RpL13A Large ribosomal subunit protein uL13 in Drosophila melanogaster

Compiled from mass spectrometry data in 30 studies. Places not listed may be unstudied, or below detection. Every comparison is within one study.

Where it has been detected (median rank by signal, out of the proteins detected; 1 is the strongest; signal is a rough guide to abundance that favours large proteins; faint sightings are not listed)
- testis | rank 140 of 5700 (1 study)
- prepupa | rank 160 of 6900 (1 study)
- S2 cells | rank 130 of 1400 (1 study)
- S2 cells (Drosophila melanogaster with Cricket paralysis virus) | rank 130 of 750 (2 studies, 95 to 160)
- male accessory gland | rank 180 of 1500 (1 study)
- S2R+ cells | rank 350 of 4200 (1 study)
- head | rank 380 of 4600 (4 studies, 180 to 1100)
- flight muscle | rank 330 of 2200 (1 study)
- whole body | rank 440 of 3100 (3 studies, 240 to 470)
- larva | rank 630 of 5100 (2 studies, 380 to 880)
- female reproductive tract | rank 420 of 1700 (1 study)
- midgut | rank 440 of 1400 (3 studies, 330 to 650)
- trachea | rank 310 of 700 (1 study)
- embryo | rank 630 of 1600 (1 study)
- preblastoderm embryo extract | rank 1300 of 2500 (1 study)

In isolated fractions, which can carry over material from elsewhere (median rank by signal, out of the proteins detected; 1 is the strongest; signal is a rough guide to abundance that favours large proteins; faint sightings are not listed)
- S2 cells, lipid droplets | rank 59 of 4100 (1 study)
- embryo, nuclear matrix | rank 42 of 1300 (1 study)
- L2-4 cells, membranes | rank 98 of 3900 (1 study)
- Kc167 cells, nucleus | rank 95 of 3600 (1 study)
- embryo, nucleus | rank 110 of 3600 (1 study)
- L2-4 cells, final pellet | rank 110 of 3300 (1 study)
- L2-4 cells, cytoplasm | rank 120 of 3300 (1 study)
- L2-4 cells, soluble nuclear extract | rank 130 of 3800 (1 study)
- L2-4 cells, chromatin | rank 310 of 3400 (1 study)

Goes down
- dissected guts of adult male Drosophila melanogaster; P. entomophila infection (16 h) vs uninfected: 1.7× (n=5)

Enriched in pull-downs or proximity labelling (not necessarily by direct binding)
- anti-protein A pull-downs from cryo-milled Drosophila melanogaster embryos; NTAP-Ph pull-down vs mock pull-down: 4.6× (n=3)
- NeutrAvidin pull-downs of biotinylated proteins from fat body of Drosophila melanogaster larvae 6 h after wing imaginal disc ablation; Golgi Mgat2-TurboID vs cytosolic V5-TurboID labeling: 3.6× (n=3)
- NeutrAvidin pull-downs of biotinylated proteins from fat body of Drosophila melanogaster larvae 6 h after wing imaginal disc ablation; ER BirA*G3-ER vs cytosolic V5-TurboID labeling: 4.7× (n=3)
- NeutrAvidin pull-downs of biotinylated proteins from fat body of Drosophila melanogaster larvae 0 h after wing imaginal disc ablation; Golgi Mgat2-TurboID vs cytosolic V5-TurboID labeling: 5.8× (n=3)
- NeutrAvidin pull-downs of biotinylated proteins from fat body of Drosophila melanogaster larvae 0 h after wing imaginal disc ablation; ER BirA*G3-ER vs cytosolic V5-TurboID labeling: 6.8× (n=3)
- anti-HA pull-downs from wing imaginal discs of third-instar Drosophila melanogaster larvae; SmD3::HA pull-down vs no-tag control: 12× (n=4)

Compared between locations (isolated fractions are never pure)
- Drosophila melanogaster; jump muscle vs flight muscle: 2× lower (n=2)

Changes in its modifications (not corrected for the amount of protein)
- K199 SUMOylation (diGly remnant on lysine) (Q9VNE9): ovaries of adult Drosophila melanogaster, Ni-affinity purified and K-GG enriched; 6xHis-SUMO-TR pull-down vs wild-type control pull-down: quantified only in His-SUMO (n=3)